**Rattus norvegicus Platelet-derived growth factor receptor alpha (Pdgfra)**

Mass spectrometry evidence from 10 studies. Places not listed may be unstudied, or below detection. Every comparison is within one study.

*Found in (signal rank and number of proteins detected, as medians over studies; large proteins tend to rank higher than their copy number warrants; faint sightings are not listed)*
- urine | #680 of 1900 (1 study)
- bone marrow mesenchymal stromal cells | #2700 of 7300 (1 study)
- lateral septum | #2600 of 3800 (1 study)
- spinal cord | #4500 of 7100 (1 study)
- heart | #4600 of 6700 (1 study)
- heart primordium | #5000 of 7200 (1 study)

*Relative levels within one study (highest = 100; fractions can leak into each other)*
- microvascular fragment spheroids 100, tumor cell spheroids 29

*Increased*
- 6 h after oleic acid vs before treatment — lung tissue of rats — 1.6x (n=3)
- Tbx18 transduction vs GFP transduction — neonatal rat ventricular myocytes in culture — 2x (n=5)

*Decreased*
- Fbxw7 siRNA knockdown vs non-targeting control siRNA — rat primary oligodendrocyte precursor cells differentiated into oligodendrocytes in culture for 72 h after siRNA electroporation — 1.3x (n=5)